# Untargeted metabolite panel of fasting blood plasma from healthy adult women (1 to 243 of 730)

Fasting blood (after a 12-hour overnight fast) was drawn into EDTA tubes from healthy women aged 18 to 50 enrolled in a cross-sectional study of diet, gut microbiome and metabolome. Plasma was separated and profiled by untargeted metabolomics covering amino acids, lipids, bile acids, steroids, nucleotides and diet- or microbe-derived compounds. No treatment was given.

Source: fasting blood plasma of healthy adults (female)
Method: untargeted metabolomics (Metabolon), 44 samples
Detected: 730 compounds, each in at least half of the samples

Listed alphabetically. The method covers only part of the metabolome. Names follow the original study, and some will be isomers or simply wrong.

1,2,3-Benzenetriol sulfate; detected in 33 of 44
1,3-Dimethyluric acid; detected in 26 of 44
1,5-Anhydroglucitol
1,7-Dimethyluric acid; detected in 40 of 44
1-Methyladenosine
1-Methylhistidine
1-Methylimidazoleacetic acid
1-Methylinosine
1-Methylnicotinamide
1-Methyluric acid; detected in 41 of 44
1-Methylxanthine; detected in 26 of 44
1-Pyrroline-5-carboxylic acid
11-Ketoetiocholanolone glucuronide; detected in 24 of 44
12,13-DiHOME; detected in 39 of 44
12-HETE; detected in 39 of 44
13-HODE or 9-HODE
13-Methylmyristic acid
14-HDoHE or 17-HDoHE; detected in 27 of 44
15-Methylpalmitic acid
16-Hydroxypalmitic acid
16alpha-Hydroxy-DHEA 3-sulfate
17-Methylstearic acid
17alpha-Hydroxypregnanolone glucuronide; detected in 29 of 44
17alpha-Hydroxypregnenolone 3-sulfate; detected in 33 of 44
2'-Deoxyuridine; detected in 41 of 44
2'-O-Methylcytidine
2,3-Dihydroxyisovaleric acid; detected in 35 of 44
2-Aminobutyric acid
2-Aminoheptanoic acid
2-Aminooctanoic acid
2-Aminophenol sulfate
2-Furoylglycine; detected in 27 of 44
2-Hydroxy-3-methylvaleric acid
2-Hydroxybutyric acid or 2-Hydroxyisobutyric acid
2-Hydroxydecanoic acid
2-Hydroxyglutaric acid
2-Hydroxyisocaproic acid
2-Hydroxyisovaleric acid
2-Hydroxylauric acid
2-Hydroxyoctanoic acid
2-Hydroxypalmitic acid
2-Hydroxyphenylacetic acid
2-Hydroxystearic acid
2-Keto-3-deoxygluconic acid
2-Methylbutyrylglycine; detected in 37 of 44
2-Oxindole-3-acetic acid
2-Oxoarginine (tentative)
2-Oxobutyric acid
2-Oxoglutaric acid
2-Piperidinone
21-Hydroxypregnenolone disulfate
3,4-Methyleneheptanoic acid; detected in 42 of 44
3,4-Methyleneheptanoylcarnitine; detected in 29 of 44
3,7-Dimethyluric acid; detected in 33 of 44
3-(3-Hydroxyphenyl)propionic acid; detected in 37 of 44
3-(3-Hydroxyphenyl)propionic acid sulfate; detected in 35 of 44
3-(4-Hydroxyphenyl)lactic acid
3-Aminoisobutyric acid
3-Hydroxy-2-ethylpropionic acid
3-Hydroxy-3-methylglutaric acid
3-Hydroxybutyric acid
3-Hydroxybutyrylcarnitine
3-Hydroxydecanoic acid
3-Hydroxydodecanoic acid
3-Hydroxyhexanoic acid
3-Hydroxyhippuric acid
3-Hydroxyisobutyric acid; detected in 41 of 44
3-Hydroxyisovaleric acid
3-Hydroxyoctanoic acid
3-Hydroxyproline
3-Hydroxypyridine sulfate; detected in 41 of 44
3-Hydroxysebacic acid; detected in 42 of 44
3-Hydroxystearic acid
3-Methoxycatechol sulfate; detected in 41 of 44
3-Methoxytyramine sulfate; detected in 34 of 44
3-Methoxytyrosine
3-Methyl-2-oxobutanoic acid
3-Methyl-2-oxopentanoic acid
3-Methylcatechol sulfate; detected in 40 of 44
3-Methylcytidine
3-Methylglutaconic acid
3-Methylglutaric acid or 2-Methylglutaric acid; detected in 42 of 44
3-Methylglutarylcarnitine
3-Methylhistidine
3-Methylxanthine; detected in 37 of 44
3-Phenylpropanoic acid; detected in 40 of 44
3-Phosphoglyceric acid
3-Ureidopropionic acid
3beta,7alpha-Dihydroxy-5-cholestenoic acid
3beta-Hydroxy-5-cholenoic acid; detected in 30 of 44
3beta-Hydroxy-5-cholestenoic acid
4-Acetamidobutanoic acid
4-Acetylphenol sulfate; detected in 27 of 44
4-Allylphenol sulfate
4-Ethylphenyl sulfate
4-Guanidinobutanoic acid
4-Hydroxy-2-oxoglutaric acid
4-Hydroxychlorothalonil
4-Hydroxycoumarin; detected in 33 of 44
4-Hydroxyglutamic acid; detected in 36 of 44
4-Hydroxyhippuric acid
4-Hydroxyphenylacetylglutamine; detected in 33 of 44
4-Hydroxyphenylpyruvic acid
4-Methyl-2-oxopentanoic acid
4-Methylcatechol sulfate
4-Pyridoxic acid
4-Vinylphenol sulfate
5'-Methylthioadenosine
5-(Galactosylhydroxy)lysine
5-Acetylamino-6-amino-3-methyluracil; detected in 41 of 44
5-Acetylamino-6-formylamino-3-methyluracil; detected in 29 of 44
5-Bromotryptophan
5-Hydroxyhexanoic acid; detected in 24 of 44
5-Hydroxyindoleacetic acid; detected in 31 of 44
5-Hydroxylysine
5-Methyluridine
5alpha-Androstan-3alpha,17alpha-diol monosulfate; detected in 26 of 44
5alpha-Androstane-3alpha,17beta-diol disulfate; detected in 32 of 44
5alpha-Androstane-3alpha,17beta-diol monosulfate
5alpha-Androstane-3beta,17alpha-diol disulfate; detected in 41 of 44
5alpha-Androstane-3beta,17beta-diol disulfate
5alpha-Androstane-3beta,17beta-diol monosulfate; detected in 41 of 44
5alpha-Pregnane-3,20beta-diol disulfate; detected in 43 of 44
5alpha-Pregnane-3beta,20alpha-diol disulfate
5alpha-Pregnane-3beta,20alpha-diol monosulfate
5alpha-Pregnane-3beta,20beta-diol monosulfate
6-Hydroxyindole sulfate
6-Oxopiperidine-2-carboxylic acid
7-Ketolithocholic acid; detected in 41 of 44
7-Methylguanine
7-Methyluric acid; detected in 41 of 44
7-Methylxanthine; detected in 35 of 44
7alpha-Hydroxy-3-oxo-4-cholestenoic acid
9,10-DiHOME; detected in 41 of 44
9-Hydroxystearic acid
Acetoacetic acid; detected in 41 of 44
Acisoga; detected in 43 of 44
Aconitic acid
Adenine
Adenosine
Adipic acid; detected in 40 of 44
ADMA or SDMA
Alanine
Allantoin
Alliin; detected in 25 of 44
alpha-Tocopherol
AMP
Androstenediol disulfate
Androstenediol monosulfate
Androsterone sulfate
Arabitol or Xylitol
Arabonic acid or Xylonic acid
Arachidonic acid
Arachidonoyl ethanolamide; detected in 42 of 44
Arachidonoylcholine
Arginine
Argininic acid (tentative)
Asparagine
Aspartic acid
Azelaic acid
Benzoic acid; detected in 41 of 44
beta-Alanine
beta-Citrylglutamic acid
beta-Sitosterol
Betaine
Betonicine; detected in 25 of 44
Bilirubin
Bilirubin (tentative)
Biliverdin
C-Glycosyltryptophan
Caffeic acid sulfate; detected in 23 of 44
Caffeine; detected in 37 of 44
cAMP
Campesterol
CAR 10:0
CAR 10:1
CAR 12:0
CAR 14:0
CAR 14:1 (tentative)
CAR 16:0
CAR 16:1 (tentative)
CAR 17:0 (tentative)
CAR 18:0
CAR 18:1
CAR 18:2 (tentative)
CAR 18:3 (tentative)
CAR 20:0 (tentative); detected in 38 of 44
CAR 20:1 (tentative)
CAR 20:2 (tentative)
CAR 20:3 (tentative)
CAR 20:4
CAR 22:0 (tentative)
CAR 22:1 (tentative); detected in 31 of 44
CAR 22:4 (tentative)
CAR 22:6 (tentative)
CAR 24:0 (tentative)
CAR 24:1 (tentative)
CAR 26:0 (tentative)
CAR 26:1 (tentative)
CAR 2:0
CAR 3:0
CAR 3:0;DC
CAR 4:0
CAR 4:0;DC
CAR 5:0
CAR 5:0;DC
CAR 6:0
CAR 6:0;DC
CAR 8:0
CAR 8:0;DC
Carboxyethyl-GABA
Carnitine
Catechol sulfate
Cer 16:1;O2/22:0 (tentative)
Cer 18:0;O2/16:0
Cer 18:1;O2/16:0
Cer 18:1;O2/18:0 (tentative)
Cer 18:2;O2/22:0 (tentative)
Cer 18:2;O2/24:1 (tentative)
Cer 32:1;O2 (tentative)
Cer 35:1;O2 (tentative)
Cer 40:2;O2 (tentative)
Chenodeoxycholic acid
Cholest-4-en-3-one
Cholesterol
Cholic acid; detected in 42 of 44
Choline
Cinnamoylglycine
Citric acid
Citrulline
CMPF
Corticosterone; detected in 34 of 44
Cortisol
Cortisone
Creatine
Creatinine
Cystathionine
Cysteine
Cysteine-glutathione disulfide
Cysteinylglycine disulfide
Cystine
Cytidine; detected in 39 of 44
Cytosine; detected in 23 of 44

Besides core metabolites, the panel includes compounds made mainly by gut bacteria, such as indoxyl sulfate, p-cresol sulfate, phenylacetylglutamine, imidazolepropionic acid and secondary bile acids like deoxycholic acid. Several diet and environment markers also appear, including caffeine and its methylxanthine breakdown products, garlic-derived alliin and S-allylcysteine, piperine from black pepper, and perfluorooctanesulfonic acid.